SYT16 – Synaptotagmin-16 in Homo sapiens

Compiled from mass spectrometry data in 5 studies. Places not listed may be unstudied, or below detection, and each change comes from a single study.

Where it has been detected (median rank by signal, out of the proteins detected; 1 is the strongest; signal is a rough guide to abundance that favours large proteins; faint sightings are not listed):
- skin tumor — no. 3200 of 6500 (1 study)
- pancreatic islets — no. 4100 of 6900 (1 study)

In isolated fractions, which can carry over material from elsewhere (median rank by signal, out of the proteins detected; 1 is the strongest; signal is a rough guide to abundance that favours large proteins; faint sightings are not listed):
- MCF-12F cells, mitochondria — no. 210 of 2100 (1 study)
- T47D cells, mitochondria — no. 260 of 2100 (1 study)
- MDA-MB-231 cells, mitochondria — no. 280 of 2100 (1 study)

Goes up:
- human PC3 prostate cancer cells vs human RWPE-1 benign prostate epithelial cells; PC3 prostate cancer cells vs benign RWPE-1 cells, both in MEM: quantified only in PC3 (n=3)

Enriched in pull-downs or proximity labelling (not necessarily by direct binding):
- streptavidin pull-downs of biotinylated proteins from human HEK293 (Flp-In T-REx) cells expressing PSMA4-miniTurbo vs streptavidin pull-downs of biotinylated proteins from human HEK293 (Flp-In T-REx) cells expressing miniTurbo alone; PSMA4-miniTurbo pull-down vs miniTurbo-only control pull-down, both untreated: 7.2× (n=4)